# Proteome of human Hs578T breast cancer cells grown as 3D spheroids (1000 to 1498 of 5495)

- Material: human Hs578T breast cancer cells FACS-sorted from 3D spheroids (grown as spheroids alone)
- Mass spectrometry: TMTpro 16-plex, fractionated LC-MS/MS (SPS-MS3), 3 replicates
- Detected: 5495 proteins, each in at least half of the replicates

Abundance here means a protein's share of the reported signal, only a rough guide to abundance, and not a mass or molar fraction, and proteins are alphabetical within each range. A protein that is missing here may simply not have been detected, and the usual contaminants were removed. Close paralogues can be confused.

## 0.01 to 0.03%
A0A590UJN4; AAAS (Aladin); AAK1 (AP2-associated protein kinase 1); AATF (Protein AATF); ABHD10 (Palmitoyl-protein thioesterase ABHD10, mitochondrial); ACAA2 (3-ketoacyl-CoA thiolase, mitochondrial); ACBD3 (Golgi resident protein GCP60); ACTL6A (Actin-like protein 6A); ADA (Adenosine deaminase); ADAR (Double-stranded RNA-specific adenosine deaminase); ADK (Adenosine kinase); ADSL (Adenylosuccinate lyase); ADSS2 (Adenylosuccinate synthetase isozyme 2); AFAP1 (Actin filament-associated protein 1); AFG2A (ATPase family gene 2 protein homolog A); AGL (Glycogen debranching enzyme); AHCYL2 (Adenosylhomocysteinase 3); AIP (AH receptor-interacting protein); AK1 (Adenylate kinase isoenzyme 1).
AK5 (Adenylate kinase isoenzyme 5); ALCAM (CD166 antigen); ALYREF (THO complex subunit 4); ANKFY1 (Rabankyrin-5); AP1B1 (AP-1 complex subunit beta-1); AP3D1 (AP-3 complex subunit delta-1); AP3M1 (AP-3 complex subunit mu-1); ARF1 (ADP-ribosylation factor 1); ARFGEF1 (Brefeldin A-inhibited guanine nucleotide-exchange protein 1); ARHGAP18 (Rho GTPase-activating protein 18); ARHGEF1 (Rho guanine nucleotide exchange factor 1); ARHGEF12 (Rho guanine nucleotide exchange factor 12); ARHGEF17 (Rho guanine nucleotide exchange factor 17); ARHGEF2 (Rho guanine nucleotide exchange factor 2); ARHGEF7 (Rho guanine nucleotide exchange factor 7); ARPC1A (Actin-related protein 2/3 complex subunit 1A); ARPC1B (Actin-related protein 2/3 complex subunit 1B); ARPC4 (Actin-related protein 2/3 complex subunit 4); ARPIN (Arpin).
ASAP1 (Arf-GAP with SH3 domain, ANK repeat and PH domain-containing protein 1); ASCC3 (Activating signal cointegrator 1 complex subunit 3); ASH2L (Set1/Ash2 histone methyltransferase complex subunit ASH2); ASL (Argininosuccinate lyase); ASPH (Aspartyl/asparaginyl beta-hydroxylase); ATG3 (Ubiquitin-like-conjugating enzyme ATG3); ATP1B3 (Sodium/potassium-transporting ATPase subunit beta-3); ATP5PD (ATP synthase peripheral stalk subunit d, mitochondrial); ATP5PO (ATP synthase peripheral stalk subunit OSCP, mitochondrial); BAG2 (BAG family molecular chaperone regulator 2); BAIAP2 (BAR/IMD domain-containing adapter protein 2); BAZ1B (Tyrosine-protein kinase BAZ1B); BCAR1 (Breast cancer anti-estrogen resistance protein 1); BCAT2 (Branched-chain-amino-acid aminotransferase, mitochondrial); BICD2 (Protein bicaudal D homolog 2); BIRC6 (Dual E2 ubiquitin-conjugating enzyme/E3 ubiquitin-protein ligase BIRC6); BLMH (Bleomycin hydrolase); BLVRA (Biliverdin reductase A); BOD1L1 (Biorientation of chromosomes in cell division protein 1-like 1).
BPNT1 (3'(2'),5'-bisphosphate nucleotidase 1); BTF3 (Transcription factor BTF3); BTF3L4 (Transcription factor BTF3 homolog 4); BZW2 (eIF5-mimic protein 1); CAMK2D (Calcium/calmodulin-dependent protein kinase type II subunit delta); CAPNS1 (Calpain small subunit 1); CAPZA1 (F-actin-capping protein subunit alpha-1); CAPZA2 (F-actin-capping protein subunit alpha-2); CARMIL1 (F-actin-uncapping protein LRRC16A); CASP8 (Caspase-8); CAVIN3 (Caveolae-associated protein 3); CBR3 (Carbonyl reductase [NADPH] 3); CBS (Cystathionine beta-synthase); CBX1 (Chromobox protein homolog 1); CBX3 (Chromobox protein homolog 3); CC2D1A (Coiled-coil and C2 domain-containing protein 1A); CDC42EP1 (Cdc42 effector protein 1); CDC73 (Parafibromin); CDK2 (Cyclin-dependent kinase 2).
CEP250 (Centrosome-associated protein CEP250); CFL2 (Cofilin-2); CHAF1B (Chromatin assembly factor 1 subunit B); CHD3 (Chromodomain-helicase-DNA-binding protein 3); CHERP (Calcium homeostasis endoplasmic reticulum protein); CHMP2A (Charged multivesicular body protein 2a); CHORDC1 (Cysteine and histidine-rich domain-containing protein 1); CKAP4 (Cytoskeleton-associated protein 4); CLASP1 (CLIP-associating protein 1); CLIP2 (CAP-Gly domain-containing linker protein 2); CLNS1A (Methylosome subunit pICln); CLPP (ATP-dependent Clp protease proteolytic subunit, mitochondrial); CLUH (Clustered mitochondria protein homolog); CNP (2',3'-cyclic-nucleotide 3'-phosphodiesterase); COL12A1 (Collagen alpha-1(XII) chain); COPE (Coatomer subunit epsilon); COPS3 (COP9 signalosome complex subunit 3); COPS6 (COP9 signalosome complex subunit 6); CPSF1 (Cleavage and polyadenylation specificity factor subunit 1).
CPSF3 (Cleavage and polyadenylation specificity factor subunit 3); CPSF7 (Cleavage and polyadenylation specificity factor subunit 7); CRK (Adapter molecule crk); CRYZ (Quinone oxidoreductase); CSK (Tyrosine-protein kinase CSK); CSNK1A1 (Casein kinase I isoform alpha); CSNK2A2 (Casein kinase II subunit alpha'); CSTF3 (Cleavage stimulation factor subunit 3); CTNNB1 (Catenin beta-1); CTNNBL1 (Beta-catenin-like protein 1); CTR9 (RNA polymerase-associated protein CTR9 homolog); CTSA (Lysosomal protective protein); CUL1 (Cullin-1); CYB5R3 (NADH-cytochrome b5 reductase 3); CZIB (CXXC motif containing zinc binding protein); DAB2 (Disabled homolog 2); DBR1 (Lariat debranching enzyme); DCUN1D1 (DCN1-like protein 1); DDX18 (ATP-dependent RNA helicase DDX18).
DDX54 (ATP-dependent RNA helicase DDX54); DDX6 (Probable ATP-dependent RNA helicase DDX6); DEK (Protein DEK); DENND4C (DENN domain-containing protein 4C); DFFA (DNA fragmentation factor subunit alpha); DHFR (Dihydrofolate reductase); DHX16 (Pre-mRNA-splicing factor ATP-dependent RNA helicase DHX16); DHX30 (ATP-dependent RNA helicase DHX30); DHX36 (ATP-dependent DNA/RNA helicase DHX36); DIDO1 (Death-inducer obliterator 1); DIS3L2 (DIS3-like exonuclease 2); DLGAP5 (Disks large-associated protein 5); DNAJB11 (DnaJ homolog subfamily B member 11); DNMBP (Dynamin-binding protein); DPH5 (Diphthine methyl ester synthase); DRG1 (Developmentally-regulated GTP-binding protein 1); DRG2 (Developmentally-regulated GTP-binding protein 2); DTYMK (Thymidylate kinase); DUSP3 (Dual specificity protein phosphatase 3).
EFL1 (Elongation factor-like GTPase 1); EIF1 (Eukaryotic translation initiation factor 1); EIF1AY (Eukaryotic translation initiation factor 1A, Y-chromosomal); EIF2B2 (Translation initiation factor eIF2B subunit beta); EIF2B3 (Translation initiation factor eIF2B subunit gamma); EIF2S3 (Eukaryotic translation initiation factor 2 subunit 3); EIF3J (Eukaryotic translation initiation factor 3 subunit J); EIF4E (Eukaryotic translation initiation factor 4E); EIF5B (Eukaryotic translation initiation factor 5B); EML4 (Echinoderm microtubule-associated protein-like 4); ENSA (Alpha-endosulfine); EPN1 (Epsin-1); EPS15 (Epidermal growth factor receptor substrate 15); EPS15L1 (Epidermal growth factor receptor substrate 15-like 1); ERAP1 (Endoplasmic reticulum aminopeptidase 1); ERAP2 (Endoplasmic reticulum aminopeptidase 2); EXOC1 (Exocyst complex component 1); EXOC4 (Exocyst complex component 4); EXOC8 (Exocyst complex component 8).
FAM120A (Constitutive coactivator of PPAR-gamma-like protein 1); FAM98B (Protein FAM98B); FBL (rRNA 2'-O-methyltransferase fibrillarin); FBXO22 (F-box only protein 22); FKBP2 (Peptidyl-prolyl cis-trans isomerase FKBP2); FNTB (Protein farnesyltransferase subunit beta); FTO (Alpha-ketoglutarate-dependent dioxygenase FTO); GABARAPL1 (Gamma-aminobutyric acid receptor-associated protein-like 1); GALNT2 (Polypeptide N-acetylgalactosaminyltransferase 2); GAPVD1 (GTPase-activating protein and VPS9 domain-containing protein 1); GCDH (Glutaryl-CoA dehydrogenase, mitochondrial); GCLC (Glutamate--cysteine ligase catalytic subunit); GEMIN5 (Gem-associated protein 5); GET3 (ATPase GET3); GFUS (GDP-L-fucose synthase); GINS4 (DNA replication complex GINS protein SLD5); GNS (N-acetylglucosamine-6-sulfatase); GOLGA2 (Golgin subfamily A member 2); GORASP2 (Golgi reassembly-stacking protein 2).
GPD2 (Glycerol-3-phosphate dehydrogenase, mitochondrial); GPKOW (G-patch domain and KOW motifs-containing protein); GRSF1 (G-rich sequence factor 1); GSDME (Gasdermin-E); GSK3A (Glycogen synthase kinase-3 alpha); GTF3C5 (General transcription factor 3C polypeptide 5); GYG1 (Glycogenin-1); H1-3 (Histone H1.3); H2AZ1 (Histone H2A.Z); H2BC20P (Putative histone H2B type 2-C); H6PD (GDH/6PGL endoplasmic bifunctional protein); HADH (Hydroxyacyl-coenzyme A dehydrogenase, mitochondrial); HAT1 (Histone acetyltransferase type B catalytic subunit); HBS1L (HBS1-like protein); HINT1 (Adenosine 5'-monophosphoramidase HINT1); HNRNPA0 (Heterogeneous nuclear ribonucleoprotein A0); HOMER3 (Homer protein homolog 3); HP1BP3 (Heterochromatin protein 1-binding protein 3); HPRT1 (Hypoxanthine-guanine phosphoribosyltransferase).
HSD17B10 (3-hydroxyacyl-CoA dehydrogenase type-2); HSPA2 (Heat shock-related 70 kDa protein 2); HTATSF1 (17S U2 SnRNP complex component HTATSF1); IFI16 (Gamma-interferon-inducible protein 16); IK (Protein Red); IMPDH1 (Inosine-5'-monophosphate dehydrogenase 1); INF2 (Inverted formin-2); INTS13 (Integrator complex subunit 13); ITGA5 (Integrin alpha-5); ITSN1 (Intersectin-1); IWS1 (Protein IWS1 homolog); KDM1A (Lysine-specific histone demethylase 1A); KDM3B (Lysine-specific demethylase 3B); KIF13A (Kinesin-like protein KIF13A); KIF15 (Kinesin-like protein KIF15); KIF1B (Kinesin-like protein KIF1B); KIF23 (Kinesin-like protein KIF23); KIF4A (Chromosome-associated kinesin KIF4A); KIFBP (KIF-binding protein).
KPNA1 (Importin subunit alpha-5); LAMC1 (Laminin subunit gamma-1); LANCL1 (Glutathione S-transferase LANCL1); LCP1 (Plastin-2); LIG1 (DNA ligase 1); LMAN1 (Protein ERGIC-53); LRBA (Lipopolysaccharide-responsive and beige-like anchor protein); LRP1 (Prolow-density lipoprotein receptor-related protein 1); LRPAP1 (Alpha-2-macroglobulin receptor-associated protein); LRRFIP1 (Leucine-rich repeat flightless-interacting protein 1); LRRFIP2 (Leucine-rich repeat flightless-interacting protein 2); LRSAM1 (E3 ubiquitin-protein ligase LRSAM1); LSM2 (U6 snRNA-associated Sm-like protein LSm2); LSM6 (U6 snRNA-associated Sm-like protein LSm6); LSS (Lanosterol synthase); MAGOHB (Protein mago nashi homolog 2); MAN2B1 (Lysosomal alpha-mannosidase); MANBA (Beta-mannosidase); MAP1S (Microtubule-associated protein 1S).
MAPK1 (Mitogen-activated protein kinase 1); MCTS1 (Malignant T-cell-amplified sequence 1); METTL1 (tRNA (guanine-N(7)-)-methyltransferase); METTL16 (RNA N(6)-adenosine-methyltransferase METTL16); MFAP1 (Microfibrillar-associated protein 1); MOB1B (MOB kinase activator 1B); MPHOSPH10 (U3 small nucleolar ribonucleoprotein protein MPP10); MRPS22 (Small ribosomal subunit protein mS22); MRPS35 (Small ribosomal subunit protein mS35); MRPS7 (Small ribosomal subunit protein uS7m); MSI2 (RNA-binding protein Musashi homolog 2); MTA1 (Metastasis-associated protein MTA1); MTDH (Protein LYRIC); MTMR6 (Phosphatidylinositol-3,5-bisphosphate 3-phosphatase MTMR6); MVD (Diphosphomevalonate decarboxylase); MYBBP1A (Myb-binding protein 1A); MYG1 (MYG1 exonuclease); MYO18A (Unconventional myosin-XVIIIa); MYO1E (Unconventional myosin-Ie).
MYO5A (Unconventional myosin-Va); NAA50 (N-alpha-acetyltransferase 50); NANS (N-acetylneuraminate-9-phosphate synthase); NAT10 (RNA cytidine acetyltransferase); NCAPH (Condensin complex subunit 2); NCBP1 (Nuclear cap-binding protein subunit 1); NCK1 (SH2/SH3 adapter protein NCK1); NCKAP1 (Nck-associated protein 1); NCOA5 (Nuclear receptor coactivator 5); NCOR1 (Nuclear receptor corepressor 1); NDUFS2 (NADH dehydrogenase [ubiquinone] iron-sulfur protein 2, mitochondrial); NDUFS3 (NADH dehydrogenase [ubiquinone] iron-sulfur protein 3, mitochondrial); NEDD4L (E3 ubiquitin-protein ligase NEDD4-like); NELFB (Negative elongation factor B); NELFE (Negative elongation factor E); NES (Nestin); NFIC (Nuclear factor 1 C-type); NHERF2 (Na(+)/H(+) exchange regulatory cofactor NHE-RF2); NIF3L1 (NIF3-like protein 1).
NMI (N-myc-interactor); NMT1 (Glycylpeptide N-tetradecanoyltransferase 1); NOC2L (Nucleolar complex protein 2 homolog); NOP2 (28S rRNA (cytosine(4447)-C(5))-methyltransferase); NPC1 (NPC intracellular cholesterol transporter 1); NT5DC1 (5'-nucleotidase domain-containing protein 1); NUDCD1 (NudC domain-containing protein 1); NUFIP2 (FMR1-interacting protein NUFIP2); NUP205 (Nuclear pore complex protein Nup205); NUP50 (Nuclear pore complex protein Nup50); NUP85 (Nuclear pore complex protein Nup85); NUP88 (Nuclear pore complex protein Nup88); NXN (Nucleoredoxin); OGA (Protein O-GlcNAcase); OGT (UDP-N-acetylglucosamine--peptide N-acetylglucosaminyltransferase 110 kDa subunit); OPTN (Optineurin); OXR1 (Oxidation resistance protein 1); OXSR1 (Serine/threonine-protein kinase OSR1); PACS1 (Phosphofurin acidic cluster sorting protein 1).
PAF1 (RNA polymerase II-associated factor 1 homolog); PAK1 (Serine/threonine-protein kinase PAK 1); PARP4 (Protein mono-ADP-ribosyltransferase PARP4); PARVA (Alpha-parvin); PBRM1 (Protein polybromo-1); PCBP2 (Poly(rC)-binding protein 2); PDCD11 (Protein RRP5 homolog); PDCD6 (Programmed cell death protein 6); PDCL3 (Phosducin-like protein 3); PDP1 ([Pyruvate dehydrogenase [acetyl-transferring]]-phosphatase 1, mitochondrial); PDPR (Pyruvate dehydrogenase phosphatase regulatory subunit, mitochondrial); PEBP1 (Phosphatidylethanolamine-binding protein 1); PES1 (Pescadillo homolog); PGM2 (Phosphopentomutase); PGM3 (Phosphoacetylglucosamine mutase); PHAX (Phosphorylated adapter RNA export protein); PHB2 (Prohibitin-2); PIH1D1 (PIH1 domain-containing protein 1); PIK3R2 (Phosphatidylinositol 3-kinase regulatory subunit beta).
PIN4 (Peptidyl-prolyl cis-trans isomerase NIMA-interacting 4); PITPNA (Phosphatidylinositol transfer protein alpha isoform); PKLR (Pyruvate kinase PKLR); PKN2 (Serine/threonine-protein kinase N2); PLCB3 (1-phosphatidylinositol 4,5-bisphosphate phosphodiesterase beta-3); PMM2 (Phosphomannomutase 2); PMPCA (Mitochondrial-processing peptidase subunit alpha); PMVK (Phosphomevalonate kinase); POFUT2 (GDP-fucose protein O-fucosyltransferase 2); POGZ (Pogo transposable element with ZNF domain); PPA1 (Inorganic pyrophosphatase); PPFIA1 (Liprin-alpha-1); PPIE (Peptidyl-prolyl cis-trans isomerase E); PPIL4 (Peptidyl-prolyl cis-trans isomerase-like 4); PPP1CA (Serine/threonine-protein phosphatase PP1-alpha catalytic subunit); PPP1R18 (Phostensin); PPP2R2A (Serine/threonine-protein phosphatase 2A 55 kDa regulatory subunit B alpha isoform); PPP2R5D (Serine/threonine-protein phosphatase 2A 56 kDa regulatory subunit delta isoform); PPP3CB (Serine/threonine-protein phosphatase 2B catalytic subunit beta isoform).
PPP4R3B (Serine/threonine-protein phosphatase 4 regulatory subunit 3B); PPP5C (Serine/threonine-protein phosphatase 5); PPP6R3 (Serine/threonine-protein phosphatase 6 regulatory subunit 3); PRC1 (Protein regulator of cytokinesis 1); PRCP (Lysosomal Pro-X carboxypeptidase); PRDX3 (Thioredoxin-dependent peroxide reductase, mitochondrial); PRKAA1 (5'-AMP-activated protein kinase catalytic subunit alpha-1); PRP4K (Serine/threonine-protein kinase PRP4 homolog); PRPF19 (Pre-mRNA-processing factor 19); PRPF3 (U4/U6 small nuclear ribonucleoprotein Prp3); PRPF6 (Pre-mRNA-processing factor 6); PRPS2 (Ribose-phosphate pyrophosphokinase 2); PRRC1 (Protein PRRC1); PRRC2A (Protein PRRC2A); PSMA2 (Proteasome subunit alpha type-2); PSMA4 (Proteasome subunit alpha type-4); PSMB4 (Proteasome subunit beta type-4); PSMB5 (Proteasome subunit beta type-5); PSMB7 (Proteasome subunit beta type-7).
PSMD4 (26S proteasome non-ATPase regulatory subunit 4); PSMD5 (26S proteasome non-ATPase regulatory subunit 5); PSPH (Phosphoserine phosphatase); PTGES2 (Prostaglandin E synthase 2); PTGFRN (Prostaglandin F2 receptor negative regulator); PTGR1 (Prostaglandin reductase 1); PTK2 (Focal adhesion kinase 1); PTPA (Serine/threonine-protein phosphatase 2A activator); PTPN11 (Tyrosine-protein phosphatase non-receptor type 11); PTPN12 (Tyrosine-protein phosphatase non-receptor type 12); PURB (Transcriptional regulator protein Pur-beta); PWP2 (Periodic tryptophan protein 2 homolog); PXDN (Peroxidasin homolog); RAB18 (Ras-related protein Rab-18); RAB1A (Ras-related protein Rab-1A); RAB5C (Ras-related protein Rab-5C); RAB7A (Ras-related protein Rab-7a); RABEP1 (Rab GTPase-binding effector protein 1); RABGAP1 (Rab GTPase-activating protein 1).
RAD21 (Double-strand-break repair protein rad21 homolog); RAD23B (UV excision repair protein RAD23 homolog B); RANBP1 (Ran-specific GTPase-activating protein); RAP1A (Ras-related protein Rap-1A); RAP1GDS1 (Rap1 GTPase-GDP dissociation stimulator 1); RAPH1 (Ras-associated and pleckstrin homology domains-containing protein 1); RBM17 (Splicing factor 45); RBM22 (Pre-mRNA-splicing factor RBM22); RBM26 (RNA-binding protein 26); RBM28 (RNA-binding protein 28); RBM42 (RNA-binding protein 42); RBM5 (RNA-binding protein 5); RCC1 (Regulator of chromosome condensation); REXO2 (Oligoribonuclease, mitochondrial); RFC4 (Replication factor C subunit 4); RHEB (GTP-binding protein Rheb); RHOC (Rho-related GTP-binding protein RhoC); RIDA (2-iminobutanoate/2-iminopropanoate deaminase); RIF1 (Telomere-associated protein RIF1).
RIN1 (Ras and Rab interactor 1); RIOX2 (Ribosomal oxygenase 2); RNF40 (E3 ubiquitin-protein ligase BRE1B); RNMT (mRNA cap guanine-N(7) methyltransferase); RNPS1 (RNA-binding protein with serine-rich domain 1); RO60 (RNA-binding protein RO60); ROCK1 (Rho-associated protein kinase 1); RPA2 (Replication protein A 32 kDa subunit); RPL11 (Large ribosomal subunit protein uL5); RPL12 (Large ribosomal subunit protein uL11); RPL32 (Large ribosomal subunit protein eL32); RPL35 (Large ribosomal subunit protein uL29); RPL38 (Large ribosomal subunit protein eL38); RPLP2 (Large ribosomal subunit protein P2); RPP30 (Ribonuclease P protein subunit p30); RPRD1B (Regulation of nuclear pre-mRNA domain-containing protein 1B); RPRD2 (Regulation of nuclear pre-mRNA domain-containing protein 2); RPS15 (Small ribosomal subunit protein uS19); RPS20 (Small ribosomal subunit protein uS10).
RPS6KA1 (Ribosomal protein S6 kinase alpha-1); RPS6KA3 (Ribosomal protein S6 kinase alpha-3); RSL1D1 (Ribosomal L1 domain-containing protein 1); RTCA (RNA 3'-terminal phosphate cyclase); RTF1 (RNA polymerase-associated protein RTF1 homolog); RTL8C (Retrotransposon Gag-like protein 8C); RUFY1 (RUN and FYVE domain-containing protein 1); S100A13 (Protein S100-A13); SAFB (Scaffold attachment factor B1); SAMD4B (Protein Smaug homolog 2); SAMHD1 (Deoxynucleoside triphosphate triphosphohydrolase SAMHD1); SAR1B (Small COPII coat GTPase SAR1B); SCYL1 (N-terminal kinase-like protein); SEC13 (Protein SEC13 homolog); SEC23B (Protein transport protein Sec23B); SEC24C (Protein transport protein Sec24C); SEC24D (Protein transport protein Sec24D); SEPHS1 (Selenide, water dikinase 1); SEPTIN10 (Septin-10).
SETD3 (Actin-histidine N-methyltransferase); SH2D4A (SH2 domain-containing protein 4A); SH3BP4 (SH3 domain-binding protein 4); SLC4A1AP (Kanadaptin); SMAD4 (Mothers against decapentaplegic homolog 4); SMARCB1 (SWI/SNF-related matrix-associated actin-dependent regulator of chromatin subfamily B member 1); SMG9 (Nonsense-mediated mRNA decay factor SMG9); SMTN (Smoothelin); SNRNP40 (U5 small nuclear ribonucleoprotein 40 kDa protein); SNRPA1 (U2 small nuclear ribonucleoprotein A'); SNRPB2 (U2 small nuclear ribonucleoprotein B''); SNRPE (Small nuclear ribonucleoprotein E); SNU13 (Ribonucloprotein); SNX9 (Sorting nexin-9); SPR (Sepiapterin reductase); SRP14 (Signal recognition particle 14 kDa protein); SRP72 (Signal recognition particle subunit SRP72); SRRM1 (Serine/arginine repetitive matrix protein 1); SRSF5 (Serine/arginine-rich splicing factor 5).
SSBP1 (Single-stranded DNA-binding protein, mitochondrial); STAM2 (Signal transducing adapter molecule 2); STAT6 (Signal transducer and activator of transcription 6); STAU2 (Double-stranded RNA-binding protein Staufen homolog 2); STUB1 (E3 ubiquitin-protein ligase CHIP); SUGP1 (SURP and G-patch domain-containing protein 1); SUGP2 (SURP and G-patch domain-containing protein 2); SUMF2 (Inactive C-alpha-formylglycine-generating enzyme 2); SYNE2 (Nesprin-2); TACC1 (Transforming acidic coiled-coil-containing protein 1); TAF15 (TATA-binding protein-associated factor 2N); TBC1D13 (TBC1 domain family member 13); TBC1D4 (TBC1 domain family member 4); TBCB (Tubulin-folding cofactor B); TCOF1 (Treacle protein); TFG (Protein TFG); TGFBI (Transforming growth factor-beta-induced protein ig-h3); THOC1 (THO complex subunit 1); THUMPD1 (THUMP domain-containing protein 1).
TIMM44 (Mitochondrial import inner membrane translocase subunit TIM44); TNPO1 (Transportin-1); TOR1A (Torsin-1A); TRIM26 (Tripartite motif-containing protein 26); TRIO (Triple functional domain protein); TRIOBP (TRIO and F-actin-binding protein); TRIP10 (Cdc42-interacting protein 4); TRIP13 (Pachytene checkpoint protein 2 homolog); TRNT1 (CCA tRNA nucleotidyltransferase 1, mitochondrial); TSG101 (Tumor susceptibility gene 101 protein); TSNAX (Translin-associated protein X); TUBA1C (Tubulin alpha-1C chain); TUBG1 (Tubulin gamma-1 chain); TWF1 (Twinfilin-1); U2AF2 (Splicing factor U2AF 65 kDa subunit); UAP1L1 (UDP-N-acetylhexosamine pyrophosphorylase-like protein 1); UBAP2L (Ubiquitin-associated protein 2-like); UBE2H (Ubiquitin-conjugating enzyme E2 H); UBE2K (Ubiquitin-conjugating enzyme E2 K).
UBE2O ((E3-independent) E2 ubiquitin-conjugating enzyme); UBE4B (Ubiquitin conjugation factor E4 B); UBFD1 (Ubiquitin domain-containing protein UBFD1); UBR5 (E3 ubiquitin-protein ligase UBR5); UCHL3 (Ubiquitin carboxyl-terminal hydrolase isozyme L3); UFL1 (E3 UFM1-protein ligase 1); UHRF1 (E3 ubiquitin-protein ligase UHRF1); USP19 (Ubiquitin carboxyl-terminal hydrolase 19); USP39 (Ubiquitin carboxyl-terminal hydrolase 39); USP8 (Ubiquitin carboxyl-terminal hydrolase 8); VPS45 (Vacuolar protein sorting-associated protein 45); VTA1 (Vacuolar protein sorting-associated protein VTA1 homolog); WAPL (Wings apart-like protein homolog); WASL (Actin nucleation-promoting factor WASL); WDR33 (pre-mRNA 3' end processing protein WDR33); WDR44 (WD repeat-containing protein 44); WNK1 (Serine/threonine-protein kinase WNK1); XRN1 (5'-3' exoribonuclease 1); ZC3H4 (Zinc finger CCCH domain-containing protein 4).
ZMYND8 (MYND-type zinc finger-containing chromatin reader ZMYND8); ZNF326 (DBIRD complex subunit ZNF326); ZNF598 (E3 ubiquitin-protein ligase ZNF598); ZNF622 (Cytoplasmic 60S subunit biogenesis factor ZNF622); ZNF638 (Zinc finger protein 638).